## Proteome of the rat primitive heart tube at embryonic day 11 [1-323 of 7115]

Primitive heart tubes were dissected from Wistar rat embryos at embryonic day 11.0, about a day after the heart first begins to beat. At this stage the tube pumps embryonic blood and its cardiomyocytes are starting to assemble sarcomeres. Each sample pooled heart tubes from several embryos.

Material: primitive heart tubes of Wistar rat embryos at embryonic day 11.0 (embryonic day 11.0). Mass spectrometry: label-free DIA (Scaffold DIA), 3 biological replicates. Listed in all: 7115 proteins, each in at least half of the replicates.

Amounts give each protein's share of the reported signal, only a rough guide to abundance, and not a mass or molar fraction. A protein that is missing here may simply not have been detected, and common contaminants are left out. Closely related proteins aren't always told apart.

| rank | gene name | description | share (%) |
| --- | --- | --- | --- |
| 1 | Hba1 | Hemoglobin subunit alpha-1/2 | 16 |
| 2 | Hbb | Hemoglobin subunit beta-1 | 8.8 |
| 3 | Hbe1 | Epsilon 1 globin | 1.5 |
| 4 | Hsp90ab1 | Heat shock protein HSP 90-beta | 1.4 |
| 5 | H4c2 | Histone H4 | 1.3 |
| 6 | P11517 | Hemoglobin subunit beta-2 | 0.98 |
| 7 | H3-3b | Histone H3.3 | 0.93 |
| 8 | Alb | Albumin | 0.9 |
| 9 | Myh7 | Myosin-7 | 0.83 |
| 10 | Myh6 | Myosin-6 | 0.67 |
| 11 | Ldha | L-lactate dehydrogenase A chain | 0.65 |
| 12 | Atp5f1b | ATP synthase F(1) complex catalytic subunit beta, mitochondrial | 0.64 |
| 13 | Actb | Actin, cytoplasmic 1 | 0.61 |
| 14 | Eef2 | Elongation factor 2 | 0.61 |
| 15 | Ppia | Peptidyl-prolyl cis-trans isomerase A | 0.61 |
| 16 | Hbg1 | Epsilon 3 globin | 0.53 |
| 17 | Vim | Vimentin | 0.52 |
| 18 | Q00715 | Histone H2B type 1 | 0.46 |
| 19 | Hnrnpa2b1 | Heterogeneous nuclear ribonucleoproteins A2/B1 | 0.44 |
| 20 | Igf2r | Insulin-like growth factor 2 receptor | 0.44 |
| 21 | Actbl2 | Actin, beta-like 2 | 0.43 |
| 22 | Hsp90aa1 | Heat shock protein HSP 90-alpha | 0.42 |
| 23 | Tpm1 | Tropomyosin alpha-1 chain | 0.42 |
| 24 | Atp5f1a | ATP synthase F(1) complex subunit alpha, mitochondrial | 0.4 |
| 25 | Eef1a1 | Elongation factor 1-alpha 1 | 0.39 |
| 26 | Hbz | Hemoglobin subunit zeta | 0.39 |
| 27 | Rps3 | Small ribosomal subunit protein uS3 | 0.37 |
| 28 | Hsp90b1 | Endoplasmin | 0.34 |
| 29 | Hspa5 | Endoplasmic reticulum chaperone BiP | 0.33 |
| 30 | Des | Desmin | 0.33 |
| 31 | Fn1 | Fibronectin | 0.33 |
| 32 | Pdia3 | Protein disulfide-isomerase A3 | 0.32 |
| 33 | Cct8 | CCT-theta | 0.32 |
| 34 | Vcp | Transitional endoplasmic reticulum ATPase | 0.32 |
| 35 | Rack1 | Small ribosomal subunit protein RACK1 | 0.31 |
| 36 | Ran | GTP-binding nuclear protein Ran | 0.31 |
| 37 | Myl3 | Myosin light chain 3 | 0.29 |
| 38 | Slc25a4 | ADP/ATP translocase 1 | 0.28 |
| 39 | Hnrnpk | Heterogeneous nuclear ribonucleoprotein K | 0.28 |
| 40 | Sptan1 | Spectrin alpha chain, non-erythrocytic 1 | 0.28 |
| 41 | H1-4 | Histone H1.4 | 0.27 |
| 42 | Mdh2 | Malate dehydrogenase, mitochondrial | 0.26 |
| 43 | Flnc | Filamin-C | 0.26 |
| 44 | Hspe1 | 10 kDa heat shock protein, mitochondrial | 0.25 |
| 45 | Rps8 | Small ribosomal subunit protein eS8 | 0.24 |
| 46 | Myl7 | Myosin light chain 7 | 0.24 |
| 47 | Rplp2 | Large ribosomal subunit protein P2 | 0.24 |
| 48 | Eif4a1 | RNA helicase | 0.24 |
| 49 | Atp2a2 | Sarcoplasmic/endoplasmic reticulum calcium ATPase 2 | 0.24 |
| 50 | Actn2 | Actinin alpha 2 | 0.23 |
| 51 | Rps25 | Small ribosomal subunit protein eS25 | 0.22 |
| 52 | Ywhaz | 14-3-3 protein zeta/delta | 0.22 |
| 53 | Rpl7 | Large ribosomal subunit protein uL30 | 0.21 |
| 54 | Ywhae | 14-3-3 protein epsilon | 0.21 |
| 55 | Rpl6 | Large ribosomal subunit protein eL6 | 0.21 |
| 56 | Rps14 | Small ribosomal subunit protein uS11 | 0.21 |
| 57 | Hspa8 | Heat shock cognate 71 kDa protein | 0.2 |
| 58 | Rpl4 | Large ribosomal subunit protein uL4 | 0.2 |
| 59 | Myl4 | Myosin light chain 4 | 0.2 |
| 60 | Prdx1 | Peroxiredoxin-1 | 0.2 |
| 61 | Mybpc3 | Myosin-binding protein C, cardiac-type | 0.19 |
| 62 | Tcp1 | T-complex protein 1 subunit alpha | 0.19 |
| 63 | Hnrnpm | Heterogeneous nuclear ribonucleoprotein M | 0.19 |
| 64 | Rpl18 | Large ribosomal subunit protein eL18 | 0.18 |
| 65 | Cct3 | T-complex protein 1 subunit gamma | 0.18 |
| 66 | Rps18 | Small ribosomal subunit protein uS13 | 0.18 |
| 67 | Vcl | Vinculin | 0.18 |
| 68 | Sptbn1 | Spectrin beta chain | 0.18 |
| 69 | Stip1 | Stress-induced-phosphoprotein 1 | 0.18 |
| 70 | Nasp | Nuclear autoantigenic sperm protein | 0.17 |
| 71 | Myl2 | Myosin regulatory light chain 2, ventricular/cardiac muscle isoform | 0.17 |
| 72 | Ca2 | Carbonic anhydrase 2 | 0.17 |
| 73 | Rps9 | Small ribosomal subunit protein uS4 | 0.17 |
| 74 | Cltc | Clathrin heavy chain 1 | 0.17 |
| 75 | Rpl13 | Large ribosomal subunit protein eL13 | 0.16 |
| 76 | Rpl13a | Large ribosomal subunit protein uL13 | 0.16 |
| 77 | Eno1 | Alpha-enolase | 0.16 |
| 78 | Myh10 | Myosin-10 | 0.16 |
| 79 | LOC134486107 | 60S ribosomal protein L7a | 0.16 |
| 80 | Rplp0 | Large ribosomal subunit protein uL10 | 0.15 |
| 81 | H1-5 | Histone H1.5 | 0.15 |
| 82 | Hnrnpa1 | Heterogeneous nuclear ribonucleoprotein A1 | 0.15 |
| 83 | Hnrnpu | Heterogeneous nuclear ribonucleoprotein U | 0.15 |
| 84 | Dync1h1 | Cytoplasmic dynein 1 heavy chain 1 | 0.15 |
| 85 | Afp | Alpha-fetoprotein | 0.15 |
| 86 | Flna | Filamin A | 0.14 |
| 87 | Hspd1 | 60 kDa heat shock protein, mitochondrial | 0.14 |
| 88 | Aco2 | Aconitate hydratase, mitochondrial | 0.14 |
| 89 | Myl6 | Myosin light polypeptide 6 | 0.14 |
| 90 | Cct2 | T-complex protein 1 subunit beta | 0.14 |
| 91 | Atp1a1 | Sodium/potassium-transporting ATPase subunit alpha-1 | 0.14 |
| 92 | Dstn | Destrin | 0.14 |
| 93 | Rpl27 | Large ribosomal subunit protein eL27 | 0.14 |
| 94 | Vdac1 | Non-selective voltage-gated ion channel VDAC1 | 0.14 |
| 95 | Lmnb1 | Lamin-B1 | 0.14 |
| 96 | Tnnt2 | Troponin T, cardiac muscle | 0.13 |
| 97 | Hspa4 | Heat shock 70 kDa protein 4 | 0.13 |
| 98 | Ppib | Peptidyl-prolyl cis-trans isomerase B | 0.13 |
| 99 | Eif3a | Eukaryotic translation initiation factor 3 subunit A | 0.13 |
| 100 | Eef1d | Elongation factor 1-delta | 0.13 |
| 101 | Fasn | Fatty acid synthase | 0.13 |
| 102 | Cct4 | T-complex protein 1 subunit delta | 0.13 |
| 103 | Myh9 | Myosin-9 | 0.12 |
| 104 | Rps16 | Small ribosomal subunit protein uS9 | 0.12 |
| 105 | Unc45b | Protein unc-45 homolog B | 0.12 |
| 106 | Naca | Nascent polypeptide-associated complex subunit alpha | 0.12 |
| 107 | Tf | Serotransferrin | 0.12 |
| 108 | Pabpc1 | Polyadenylate-binding protein 1 | 0.12 |
| 109 | Rpl5 | Large ribosomal subunit protein uL18 | 0.12 |
| 110 | Cct7 | T-complex protein 1 subunit eta | 0.12 |
| 111 | Tubb5 | Tubulin beta-5 chain | 0.12 |
| 112 | Got2 | Aspartate aminotransferase, mitochondrial | 0.12 |
| 113 | Pdia4 | Protein disulfide-isomerase A4 | 0.12 |
| 114 | Ncl | Nucleolin | 0.12 |
| 115 | Tnni1 | Troponin I, slow skeletal muscle | 0.12 |
| 116 | Igf2bp1 | Insulin-like growth factor 2 mRNA-binding protein 1 | 0.12 |
| 117 | Hspa9 | Stress-70 protein, mitochondrial | 0.12 |
| 118 | Nebl | Nebulette | 0.11 |
| 119 | Slc25a3 | Solute carrier family 25 member 3 | 0.11 |
| 120 | Tagln | Transgelin | 0.11 |
| 121 | Idh2 | Isocitrate dehydrogenase [NADP], mitochondrial | 0.11 |
| 122 | Prdx2 | Peroxiredoxin-2 | 0.11 |
| 123 | Tnnc1 | Cardiac troponin C | 0.11 |
| 124 | Pfn1 | Profilin-1 | 0.11 |
| 125 | Sod1 | Superoxide dismutase [Cu-Zn] | 0.11 |
| 126 | Rps19 | Small ribosomal subunit protein eS19 | 0.11 |
| 127 | Rps3a | Small ribosomal subunit protein eS1 | 0.11 |
| 128 | Pdia6 | Protein disulfide-isomerase A6 | 0.11 |
| 129 | Cfl1 | Cofilin-1 | 0.11 |
| 130 | Snd1 | Staphylococcal nuclease domain-containing protein 1 | 0.11 |
| 131 | Srsf1 | Serine/arginine-rich splicing factor 1 | 0.11 |
| 132 | Hnrnpd | Heterogeneous nuclear ribonucleoprotein D0 | 0.1 |
| 133 | Eef1g | Elongation factor 1-gamma | 0.1 |
| 134 | Slc25a5 | ADP/ATP translocase 2 | 0.1 |
| 135 | Mdh1 | Malate dehydrogenase, cytoplasmic | 0.1 |
| 136 | Rpl26-ps2 | KOW domain-containing protein | 0.1 |
| 137 | Tgm2 | Protein-glutamine gamma-glutamyltransferase 2 | 0.1 |
| 138 | Cct6a | Chaperonin containing Tcp1, subunit 6A (Zeta 1) | 0.1 |
| 139 | Serpinh1 | Serpin H1 | 0.1 |
| 140 | P4hb | Protein disulfide-isomerase | 0.099 |
| 141 | Rpl17 | Large ribosomal subunit protein uL22 | 0.098 |
| 142 | Rpl24 | Large ribosomal subunit protein eL24 | 0.097 |
| 143 | Eif5a | Eukaryotic translation initiation factor 5A-1 | 0.097 |
| 144 | Ldhb | L-lactate dehydrogenase B chain | 0.094 |
| 145 | Cct5 | T-complex protein 1 subunit epsilon | 0.094 |
| 146 | Hnrnpab | Heterogeneous nuclear ribonucleoprotein A/B | 0.094 |
| 147 | St13 | Hsc70-interacting protein | 0.093 |
| 148 | Rpsa | Small ribosomal subunit protein uS2 | 0.092 |
| 149 | Slc4a1 | Band 3 anion transport protein | 0.091 |
| 150 | Dsp | Desmoplakin | 0.091 |
| 151 | Uba1 | Ubiquitin-like modifier-activating enzyme 1 | 0.09 |
| 152 | Rpn1 | Dolichyl-diphosphooligosaccharide--protein glycosyltransferase subunit 1 | 0.09 |
| 153 | Ahnak | AHNAK nucleoprotein | 0.089 |
| 154 | Fkbp4 | Peptidyl-prolyl cis-trans isomerase FKBP4 | 0.089 |
| 155 | Gpi | Glucose-6-phosphate isomerase | 0.088 |
| 156 | Actn4 | Alpha-actinin-4 | 0.088 |
| 157 | Calr | Calreticulin | 0.086 |
| 158 | Rps13 | Small ribosomal subunit protein uS15 | 0.086 |
| 159 | Apob | Apolipoprotein B-100 | 0.085 |
| 160 | Phb1 | Prohibitin 1 | 0.085 |
| 161 | Ca1 | Carbonic anhydrase 1 | 0.083 |
| 162 | Hba-a3 | Alpha globin | 0.083 |
| 163 | Sfpq | Splicing factor proline and glutamine-rich | 0.083 |
| 164 | Rps6 | Small ribosomal subunit protein eS6 | 0.083 |
| 165 | Ddx5 | DEAD box protein 5 | 0.083 |
| 166 | Paics | Bifunctional phosphoribosylaminoimidazole carboxylase/phosphoribosylaminoimidazole succinocarboxamide synthetase | 0.081 |
| 167 | Apoe | Apolipoprotein E | 0.081 |
| 168 | Atp5po | ATP synthase peripheral stalk subunit OSCP, mitochondrial | 0.081 |
| 169 | Ahcy | Adenosylhomocysteinase | 0.08 |
| 170 | Cand1 | Cullin-associated NEDD8-dissociated protein 1 | 0.079 |
| 171 | Khsrp | Far upstream element-binding protein 2 | 0.079 |
| 172 | Txn | Thioredoxin | 0.078 |
| 173 | Cox4i1 | Cytochrome c oxidase subunit 4 isoform 1, mitochondrial | 0.077 |
| 174 | Rpl15 | Large ribosomal subunit protein eL15 | 0.077 |
| 175 | Rps2 | Small ribosomal subunit protein uS5 | 0.076 |
| 176 | Prdx6 | Peroxiredoxin-6 | 0.076 |
| 177 | Hnrnpc | Heterogeneous nuclear ribonucleoprotein C | 0.076 |
| 178 | Vdac2 | Non-selective voltage-gated ion channel VDAC2 | 0.075 |
| 179 | Eif2s1 | Eukaryotic translation initiation factor 2 subunit 1 | 0.075 |
| 180 | Lrpprc | Leucine-rich PPR motif-containing protein, mitochondrial | 0.075 |
| 181 | Apoa1 | Apolipoprotein A-I | 0.074 |
| 182 | Ppid | Peptidyl-prolyl cis-trans isomerase D | 0.074 |
| 183 | Atic | Bifunctional purine biosynthesis protein ATIC | 0.073 |
| 184 | Pgm1 | Phosphoglucomutase-1 | 0.073 |
| 185 | Rps10 | Small ribosomal subunit protein eS10 | 0.073 |
| 186 | Atp1b1 | Sodium/potassium-transporting ATPase subunit beta-1 | 0.072 |
| 187 | Spta1 | Spectrin, alpha, erythrocytic 1 | 0.071 |
| 188 | Matr3 | Matrin-3 | 0.07 |
| 189 | Rps27a | Ubiquitin-ribosomal protein eS31 fusion protein | 0.069 |
| 190 | Fubp1 | Far upstream element-binding protein 1 | 0.069 |
| 191 | Vcan | Versican core protein | 0.069 |
| 192 | Pa2g4 | Proliferation-associated protein 2G4 | 0.068 |
| 193 | Stmn1 | Stathmin | 0.068 |
| 194 | Apoa4 | Apolipoprotein A-IV | 0.068 |
| 195 | Nme2 | Nucleoside diphosphate kinase B | 0.068 |
| 196 | H2az1 | Histone H2A.Z | 0.067 |
| 197 | Parp1 | Poly [ADP-ribose] polymerase 1 | 0.067 |
| 198 | Rps11 | Small ribosomal subunit protein uS17 | 0.067 |
| 199 | Calm1 | Calmodulin-1 | 0.066 |
| 200 | Copa | Coatomer subunit alpha | 0.066 |
| 201 | Ddx17 | RNA helicase | 0.066 |
| 202 | Ddb1 | DNA damage-binding protein 1 | 0.066 |
| 203 | Myom1 | Myomesin 1 | 0.065 |
| 204 | Ruvbl2 | RuvB-like helicase | 0.065 |
| 205 | Sf3b3 | Splicing factor 3b, subunit 3 | 0.065 |
| 206 | Hnrnpl | Heterogeneous nuclear ribonucleoprotein L | 0.065 |
| 207 | Hspb1 | Heat shock protein beta-1 | 0.065 |
| 208 | Cbx3 | Chromobox 3 | 0.065 |
| 209 | Fkbp3 | Peptidylprolyl isomerase | 0.065 |
| 210 | Psmc2 | 26S proteasome regulatory subunit 7 | 0.064 |
| 211 | Trap1 | Heat shock protein 75 kDa, mitochondrial | 0.064 |
| 212 | Snrnp200 | U5 small nuclear ribonucleoprotein 200 kDa helicase | 0.064 |
| 213 | Trim28 | Transcription intermediary factor 1-beta | 0.064 |
| 214 | Rab33b | RAB33B, member RAS oncogene family | 0.064 |
| 215 | Cs | Citrate synthase, mitochondrial | 0.064 |
| 216 | Itih4 | Inter alpha-trypsin inhibitor, heavy chain 4 | 0.063 |
| 217 | Rpl38 | Large ribosomal subunit protein eL38 | 0.063 |
| 218 | Cse1l | Chromosome segregation 1-like protein | 0.063 |
| 219 | Rab15 | Ras-related protein Rab-15 | 0.063 |
| 220 | Hdlbp | Vigilin | 0.063 |
| 221 | Ranbp1 | RAN-binding protein 1 | 0.062 |
| 222 | Dhx9 | DEAH box protein 9 | 0.062 |
| 223 | Ywhaq | 14-3-3 protein theta | 0.062 |
| 224 | Spata5 | Spermatogenesis-associated 5 | 0.062 |
| 225 | Hmgb2 | High mobility group protein B2 | 0.062 |
| 226 | Pcna | Proliferating cell nuclear antigen | 0.062 |
| 227 | Ddx21 | Nucleolar RNA helicase 2 | 0.062 |
| 228 | Phb2 | Prohibitin-2 | 0.062 |
| 229 | Dars1 | Aspartate--tRNA ligase, cytoplasmic | 0.061 |
| 230 | Macf1 | Microtubule-actin cross-linking factor 1 | 0.061 |
| 231 | Gdi2 | Rab GDP dissociation inhibitor beta | 0.061 |
| 232 | Eif3c | Eukaryotic translation initiation factor 3 subunit C | 0.06 |
| 233 | Pgam1 | Phosphoglycerate mutase 1 | 0.06 |
| 234 | Mybbp1a | Myb-binding protein 1A | 0.06 |
| 235 | Rtn4 | Reticulon-4 | 0.06 |
| 236 | Rps15a | Small ribosomal subunit protein uS8 | 0.06 |
| 237 | Atp5f1c | ATP synthase F(1) complex subunit gamma, mitochondrial | 0.06 |
| 238 | LOC108351936 | 60S ribosomal protein L30 | 0.059 |
| 239 | Wdr1 | WD repeat-containing protein 1 | 0.059 |
| 240 | Pebp1 | Phosphatidylethanolamine-binding protein 1 | 0.059 |
| 241 | Eif3b | Eukaryotic translation initiation factor 3 subunit B | 0.059 |
| 242 | Gcn1 | GCN1 activator of EIF2AK4 | 0.058 |
| 243 | Mcm2 | DNA replication licensing factor MCM2 | 0.058 |
| 244 | Rab35 | Ras-related protein Rab-35 | 0.058 |
| 245 | Csrp1 | Cysteine and glycine-rich protein 1 | 0.058 |
| 246 | Rps28 | Small ribosomal subunit protein eS28 | 0.058 |
| 247 | Nexn | Nexilin | 0.057 |
| 248 | Nudc | Nuclear migration protein nudC | 0.057 |
| 249 | Capzb | F-actin-capping protein subunit beta | 0.057 |
| 250 | Rpl27a | Large ribosomal subunit protein uL15 | 0.057 |
| 251 | Ak1 | Adenylate kinase isoenzyme 1 | 0.057 |
| 252 | Rpl32 | Large ribosomal subunit protein eL32 | 0.057 |
| 253 | Kpnb1 | Importin subunit beta-1 | 0.057 |
| 254 | Lrrc59 | Leucine-rich repeat-containing protein 59 | 0.057 |
| 255 | Nono | Non-POU domain-containing octamer-binding protein | 0.056 |
| 256 | Ctnna1 | Catenin (Cadherin associated protein), alpha 1 | 0.056 |
| 257 | Tln1 | RCG55135, isoform CRA_b | 0.056 |
| 258 | Rpl35 | Large ribosomal subunit protein uL29 | 0.055 |
| 259 | Psap | Prosaposin | 0.055 |
| 260 | Ube2n | Ubiquitin-conjugating enzyme E2 N | 0.055 |
| 261 | Marcks | Myristoylated alanine-rich C-kinase substrate | 0.055 |
| 262 | Slc2a1 | Solute carrier family 2, facilitated glucose transporter member 1 | 0.054 |
| 263 | Xirp1 | Xin actin-binding repeat-containing 1 | 0.054 |
| 264 | Mcm7 | DNA replication licensing factor MCM7 | 0.054 |
| 265 | Eprs | Glutamyl-tRNA synthetase | 0.054 |
| 266 | Anp32b | Acidic leucine-rich nuclear phosphoprotein 32 family member B | 0.054 |
| 267 | Psmd2 | 26S proteasome non-ATPase regulatory subunit 2 | 0.054 |
| 268 | Caprin1 | Caprin-1 | 0.054 |
| 269 | Iars | Isoleucyl-tRNA synthetase | 0.053 |
| 270 | Tbca | Tubulin-specific chaperone A | 0.053 |
| 271 | Eif4g1 | Eukaryotic translation initiation factor 4 gamma, 1 | 0.053 |
| 272 | Hmgb1 | High mobility group protein B1 | 0.053 |
| 273 | Got1 | Aspartate aminotransferase, cytoplasmic | 0.053 |
| 274 | Pfkp | ATP-dependent 6-phosphofructokinase, platelet type | 0.053 |
| 275 | Anxa2 | Annexin A2 | 0.053 |
| 276 | Npepps | Aminopeptidase | 0.052 |
| 277 | Psma6 | Proteasome subunit alpha type-6 | 0.051 |
| 278 | Rrbp1 | Ribosome-binding protein 1 | 0.051 |
| 279 | Psmb1 | Proteasome subunit beta type-1 | 0.051 |
| 280 | Gapdh | Glyceraldehyde-3-phosphate dehydrogenase | 0.051 |
| 281 | Dbi | Acyl-CoA-binding protein | 0.051 |
| 282 | Pabpc4 | Polyadenylate-binding protein | 0.051 |
| 283 | Top2a | DNA topoisomerase 2-alpha | 0.05 |
| 284 | Hsph1 | Heat shock protein 105 kDa | 0.05 |
| 285 | Ctnnd1 | Catenin (Cadherin associated protein), delta 1 (Predicted), isoform CRA_a | 0.049 |
| 286 | Rpl36l3 | 60S ribosomal protein L36 | 0.049 |
| 287 | Impdh2 | Inosine-5'-monophosphate dehydrogenase 2 | 0.049 |
| 288 | Hyou1 | Hypoxia up-regulated protein 1 | 0.049 |
| 289 | Shmt2 | Serine hydroxymethyltransferase | 0.048 |
| 290 | Obscn | Non-specific serine/threonine protein kinase | 0.048 |
| 291 | Aldoa | Fructose-bisphosphate aldolase A | 0.048 |
| 292 | Sf3b1 | Splicing factor 3b, subunit 1 | 0.048 |
| 293 | Plec | Plectin | 0.048 |
| 294 | Psmc5 | 26S proteasome regulatory subunit 8 | 0.048 |
| 295 | Psmd1 | 26S proteasome non-ATPase regulatory subunit 1 | 0.048 |
| 296 | Rpl18a | Large ribosomal subunit protein eL20 | 0.047 |
| 297 | Rps7 | Small ribosomal subunit protein eS7 | 0.047 |
| 298 | Dpysl2 | Dihydropyrimidinase-related protein 2 | 0.047 |
| 299 | Sdha | Succinate dehydrogenase [ubiquinone] flavoprotein subunit, mitochondrial | 0.047 |
| 300 | Akr1b1 | Aldo-keto reductase family 1 member B1 | 0.047 |
| 301 | LOC108352003 | 60S ribosomal protein L30 | 0.047 |
| 302 | Rpl3 | Large ribosomal subunit protein uL3 | 0.047 |
| 303 | Fscn1 | Fascin | 0.046 |
| 304 | Srsf7 | RCG61762, isoform CRA_d | 0.046 |
| 305 | Rars1 | Arginine--tRNA ligase, cytoplasmic | 0.046 |
| 306 | Rps23 | Small ribosomal subunit protein uS12 | 0.046 |
| 307 | Nsfl1c | NSFL1 cofactor p47 | 0.046 |
| 308 | Sptb | Spectrin beta chain | 0.046 |
| 309 | Tufm | Elongation factor Tu, mitochondrial | 0.046 |
| 310 | Ywhah | 14-3-3 protein eta | 0.046 |
| 311 | Map4 | Microtubule-associated protein 4 | 0.046 |
| 312 | Bsg | Basigin | 0.046 |
| 313 | Gyg1 | Glycogenin-1 | 0.045 |
| 314 | Arhgdia | Rho GDP-dissociation inhibitor 1 | 0.045 |
| 315 | Srrm2 | Serine/arginine repetitive matrix 2 | 0.045 |
| 316 | Prpf8 | Pre-mRNA processing factor 8, isoform CRA_a | 0.045 |
| 317 | Uqcrc2 | Cytochrome b-c1 complex subunit 2, mitochondrial | 0.045 |
| 318 | Eftud2 | 116 kDa U5 small nuclear ribonucleoprotein component | 0.045 |
| 319 | Upf1 | UPF1, RNA helicase and ATPase | 0.045 |
| 320 | Eif3e | Eukaryotic translation initiation factor 3 subunit E | 0.044 |
| 321 | Ppp2r1a | Protein phosphatase 2 (Formerly 2A), regulatory subunit A (PR 65), alpha isoform, isoform CRA_a | 0.044 |
| 322 | Ttn | Cardiac titin fetal N2BA PEVK isoform | 0.044 |
| 323 | Eif2s2 | Eukaryotic translation initiation factor 2 subunit beta | 0.044 |

Haemoglobins lead the list, including the embryonic epsilon and zeta globins made by primitive red cells, so blood circulating through the tube makes up a visible part of the sample. Cardiac sarcomere and contraction proteins such as myosin-7, myosin-6, myosin light chains 3 and 7, tropomyosin alpha-1, desmin, alpha-actinin-2 and the SERCA2 calcium pump already rank among the most abundant proteins.